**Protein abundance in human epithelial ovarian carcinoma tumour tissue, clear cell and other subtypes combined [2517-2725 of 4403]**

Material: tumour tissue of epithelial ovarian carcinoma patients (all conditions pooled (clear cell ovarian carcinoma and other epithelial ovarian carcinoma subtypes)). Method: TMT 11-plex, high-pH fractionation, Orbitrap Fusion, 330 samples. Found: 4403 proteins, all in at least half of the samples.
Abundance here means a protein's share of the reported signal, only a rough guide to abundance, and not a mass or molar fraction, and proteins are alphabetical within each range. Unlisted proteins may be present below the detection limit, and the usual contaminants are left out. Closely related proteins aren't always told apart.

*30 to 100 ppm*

| gene name | protein |
| --- | --- |
| CHAMP1 | Chromosome alignment-maintaining phosphoprotein 1 |
| CPSF2 | Cleavage and polyadenylation specificity factor subunit 2 |
| DDX50 | ATP-dependent RNA helicase DDX50 |
| EHHADH | Peroxisomal bifunctional enzyme |
| ENO2 | Gamma-enolase |
| FCHO2 | F-BAR domain only protein 2 |
| GEMIN5 | Gem-associated protein 5 |
| GNG5 | Guanine nucleotide-binding protein G(I)/G(S)/G(O) subunit gamma-5 |
| HTRA1 | Serine protease HTRA1 |
| HTRA2 | Serine protease HTRA2, mitochondrial |
| IAH1 | Isoamyl acetate-hydrolyzing esterase 1 homolog |
| IBA57 | Iron-sulfur cluster assembly factor IBA57, mitochondrial |
| IGFBP2 | Insulin-like growth factor-binding protein 2 |
| LSM2 | U6 snRNA-associated Sm-like protein LSm2 |
| LSM4 | U6 snRNA-associated Sm-like protein LSm4 |
| MRTO4 | mRNA turnover protein 4 homolog |
| NDUFA6 | NADH dehydrogenase [ubiquinone] 1 alpha subcomplex subunit 6 |
| NDUFB3 | NADH dehydrogenase [ubiquinone] 1 beta subcomplex subunit 3 |
| OCIAD2 | OCIA domain-containing protein 2 |
| PCLO | Protein piccolo |
| PECR | Peroxisomal trans-2-enoyl-CoA reductase |
| PLRG1 | Pleiotropic regulator 1 |
| PRCP | Lysosomal Pro-X carboxypeptidase |
| RHPN2 | Rhophilin-2 |
| SLC1A5 | Neutral amino acid transporter B(0) |
| SPATS2L | SPATS2-like protein |
| SPTB | Spectrin beta chain, erythrocytic |
| STAT6 | Signal transducer and activator of transcription 6 |
| STRN | Striatin |
| SUGP2 | SURP and G-patch domain-containing protein 2 |
| TERT | Telomerase reverse transcriptase |
| TJP3 | Tight junction protein ZO-3 |
| UBA5 | Ubiquitin-like modifier-activating enzyme 5 |
| UBA7 | Ubiquitin-like modifier-activating enzyme 7 |
| UBXN1 | UBX domain-containing protein 1 |
| VPS18 | Vacuolar protein sorting-associated protein 18 homolog |

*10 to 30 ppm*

| gene | protein name |
| --- | --- |
| ACAT2 | Acetyl-CoA acetyltransferase, cytosolic |
| AGO1 | Protein argonaute-1 |
| AHCTF1 | Protein ELYS |
| AIDA | Axin interactor, dorsalization-associated protein |
| AIP | AH receptor-interacting protein |
| AMPD3 | AMP deaminase 3 |
| AOC3 | Amine oxidase [copper-containing] 3 |
| APOC3 | Apolipoprotein C-III |
| APOL1 | Apolipoprotein L1 |
| AQP5 | Aquaporin-5 |
| ARAP1 | Arf-GAP with Rho-GAP domain, ANK repeat and PH domain-containing protein 1 |
| ARHGEF7 | Rho guanine nucleotide exchange factor 7 |
| ARPC5L | Actin-related protein 2/3 complex subunit 5-like protein |
| ARPIN | Arpin |
| ATG7 | Ubiquitin-like modifier-activating enzyme ATG7 |
| ATP2B1 | Plasma membrane calcium-transporting ATPase 1 |
| ATP6V1B1 | V-type proton ATPase subunit B, kidney isoform |
| ATRN | Attractin |
| BPHL | Serine hydrolase BPHL |
| BRD9 | Bromodomain-containing protein 9 |
| CALB2 | Calretinin |
| CAMP | Cathelicidin antimicrobial peptide |
| CCDC22 | Coiled-coil domain-containing protein 22 |
| CD5L | CD5 antigen-like |
| CD81 | CD81 antigen |
| CELF1 | CUGBP Elav-like family member 1 |
| CHERP | Calcium homeostasis endoplasmic reticulum protein |
| CPM | Carboxypeptidase M |
| CPSF3 | Cleavage and polyadenylation specificity factor subunit 3 |
| CRELD1 | Protein disulfide isomerase CRELD1 |
| CTBS | Di-N-acetylchitobiase |
| CTNNBL1 | Beta-catenin-like protein 1 |
| CUL4A | Cullin-4A |
| CXCL8 | Interleukin-8 |
| DCTN5 | Dynactin subunit 5 |
| DDX19A | ATP-dependent RNA helicase DDX19A |
| DHCR24 | Delta(24)-sterol reductase |
| DHCR7 | 7-dehydrocholesterol reductase |
| DIABLO | Diablo IAP-binding mitochondrial protein |
| DIP2B | Disco-interacting protein 2 homolog B |
| DOCK7 | Dedicator of cytokinesis protein 7 |
| EEF1E1 | Eukaryotic translation elongation factor 1 epsilon-1 |
| EIF2B1 | Translation initiation factor eIF2B subunit alpha |
| EIF2B5 | Translation initiation factor eIF2B subunit epsilon |
| EIF4G3 | Eukaryotic translation initiation factor 4 gamma 3 |
| EPB41L3 | Band 4.1-like protein 3 |
| EPN1 | Epsin-1 |
| ERBIN | Erbin |
| ERLEC1 | Endoplasmic reticulum lectin 1 |
| EXOC1 | Exocyst complex component 1 |
| EXOC7 | Exocyst complex component 7 |
| FAF1 | FAS-associated factor 1 |
| FCGBP | IgGFc-binding protein |
| FKBP8 | Peptidyl-prolyl cis-trans isomerase FKBP8 |
| FN3K | Fructosamine-3-kinase |
| FNBP1L | Formin-binding protein 1-like |
| GATM | Glycine amidinotransferase, mitochondrial |
| GNE | Bifunctional UDP-N-acetylglucosamine 2-epimerase/N-acetylmannosamine kinase |
| GOLGA5 | Golgin subfamily A member 5 |
| GPX8 | Probable glutathione peroxidase 8 |
| GRN | Progranulin |
| HEATR1 | HEAT repeat-containing protein 1 |
| HSPA4L | Heat shock 70 kDa protein 4L |
| IDH3G | Isocitrate dehydrogenase [NAD] subunit gamma, mitochondrial |
| IGHV4-28 | Immunoglobulin heavy variable 4-28 |
| IGKV4-1 | Immunoglobulin kappa variable 4-1 |
| IGLV7-46 | Immunoglobulin lambda variable 7-46 |
| ILKAP | Integrin-linked kinase-associated serine/threonine phosphatase 2C |
| IMPA2 | Inositol monophosphatase 2 |
| IMUP | Immortalization up-regulated protein |
| KPNA4 | Importin subunit alpha-3 |
| KRR1 | KRR1 small subunit processome component homolog |
| LARS2 | Leucine--tRNA ligase, mitochondrial |
| LSM14A | Protein LSM14 homolog A |
| LZTFL1 | Leucine zipper transcription factor-like protein 1 |
| MAP7 | Ensconsin |
| MAPK14 | Mitogen-activated protein kinase 14 |
| MRPL22 | Large ribosomal subunit protein uL22m |
| MRPL39 | Large ribosomal subunit protein mL39 |
| MRPL44 | Large ribosomal subunit protein mL44 |
| MRPL45 | Large ribosomal subunit protein mL45 |
| MRPS11 | Small ribosomal subunit protein uS11m |
| MRPS12 | Small ribosomal subunit protein uS12m |
| MRPS15 | Small ribosomal subunit protein uS15m |
| MRPS34 | Small ribosomal subunit protein mS34 |
| MTCH1 | Mitochondrial carrier homolog 1 |
| NEU1 | Sialidase-1 |
| NHLRC2 | NHL repeat-containing protein 2 |
| NIF3L1 | NIF3-like protein 1 |
| NMI | N-myc-interactor |
| NOTCH1 | Neurogenic locus notch homolog protein 1 |
| NUDT3 | Diphosphoinositol polyphosphate phosphohydrolase 1 |
| NUP43 | Nucleoporin Nup43 |
| OSGEP | tRNA N6-adenosine threonylcarbamoyltransferase |
| PBDC1 | Protein PBDC1 |
| PCYT2 | Ethanolamine-phosphate cytidylyltransferase |
| PDK1 | [Pyruvate dehydrogenase (acetyl-transferring)] kinase isozyme 1, mitochondrial |
| PDPR | Pyruvate dehydrogenase phosphatase regulatory subunit, mitochondrial |
| PFDN5 | Prefoldin subunit 5 |
| PITHD1 | PITH domain-containing protein 1 |
| PLCG2 | 1-phosphatidylinositol 4,5-bisphosphate phosphodiesterase gamma-2 |
| PLEKHA5 | Pleckstrin homology domain-containing family A member 5 |
| PLEKHO2 | Pleckstrin homology domain-containing family O member 2 |
| PLGRKT | Plasminogen receptor (KT) |
| PNKP | Bifunctional polynucleotide phosphatase/kinase |
| PNPO | Pyridoxine-5'-phosphate oxidase |
| PON2 | Serum paraoxonase/arylesterase 2 |
| POU5F1 | POU domain, class 5, transcription factor 1 |
| PPM1B | Protein phosphatase 1B |
| PPT1 | Palmitoyl-protein thioesterase 1 |
| PRKCI | Protein kinase C iota type |
| PSMB10 | Proteasome subunit beta type-10 |
| PTPRK | Receptor-type tyrosine-protein phosphatase kappa |
| PTTG1IP | Pituitary tumor-transforming gene 1 protein-interacting protein |
| PUM3 | Pumilio homolog 3 |
| PYCARD | Apoptosis-associated speck-like protein containing a CARD |
| RAB13 | Ras-related protein Rab-13 |
| RAB35 | Ras-related protein Rab-35 |
| RAB3GAP1 | Rab3 GTPase-activating protein catalytic subunit |
| RAB4A | Ras-related protein Rab-4A |
| RAVER1 | Ribonucleoprotein PTB-binding 1 |
| RBM28 | RNA-binding protein 28 |
| RBPMS | RNA-binding protein with multiple splicing |
| RDH10 | Retinol dehydrogenase 10 |
| RDH11 | Retinol dehydrogenase 11 |
| RETSAT | All-trans-retinol 13,14-reductase |
| RFC2 | Replication factor C subunit 2 |
| RHOC | Rho-related GTP-binding protein RhoC |
| RIDA | 2-iminobutanoate/2-iminopropanoate deaminase |
| RP2 | Protein XRP2 |
| RTN3 | Reticulon-3 |
| SEC24B | Protein transport protein Sec24B |
| SEH1L | Nucleoporin SEH1 |
| SEPHS1 | Selenide, water dikinase 1 |
| SF3A2 | Splicing factor 3A subunit 2 |
| SGTA | Small glutamine-rich tetratricopeptide repeat-containing protein alpha |
| SLC7A5 | Large neutral amino acids transporter small subunit 1 |
| SMAP2 | Stromal membrane-associated protein 2 |
| SNX18 | Sorting nexin-18 |
| SPCS3 | Signal peptidase complex subunit 3 |
| SPTLC1 | Serine palmitoyltransferase 1 |
| SPTLC2 | Serine palmitoyltransferase 2 |
| SS18 | Protein SSXT |
| STAB1 | Stabilin-1 |
| STING1 | Stimulator of interferon genes protein |
| STX3 | Syntaxin-3 |
| STX4 | Syntaxin-4 |
| SURF6 | Surfeit locus protein 6 |
| SYK | Tyrosine-protein kinase SYK |
| SYPL1 | Synaptophysin-like protein 1 |
| TAOK3 | Serine/threonine-protein kinase TAO3 |
| TBRG4 | FAST kinase domain-containing protein 4 |
| TGOLN2 | Trans-Golgi network integral membrane protein 2 |
| THOP1 | Thimet oligopeptidase |
| TMED3 | Transmembrane emp24 domain-containing protein 3 |
| TMED5 | Transmembrane emp24 domain-containing protein 5 |
| TMLHE | Trimethyllysine dioxygenase, mitochondrial |
| TMX4 | Thioredoxin-related transmembrane protein 4 |
| TOMM20 | Mitochondrial import receptor subunit TOM20 homolog |
| TRA2A | Transformer-2 protein homolog alpha |
| TRIP11 | Thyroid receptor-interacting protein 11 |
| TRIP6 | Thyroid receptor-interacting protein 6 |
| UBAP1 | Ubiquitin-associated protein 1 |
| UBE2K | Ubiquitin-conjugating enzyme E2 K |
| UBXN6 | UBX domain-containing protein 6 |
| UCHL3 | Ubiquitin carboxyl-terminal hydrolase isozyme L3 |
| USP47 | Ubiquitin carboxyl-terminal hydrolase 47 |
| VPS16 | Vacuolar protein sorting-associated protein 16 homolog |
| VPS45 | Vacuolar protein sorting-associated protein 45 |
| WDR5 | WD repeat-containing protein 5 |
| WDR91 | WD repeat-containing protein 91 |
| YBX3 | Y-box-binding protein 3 |
| YY1 | Transcriptional repressor protein YY1 |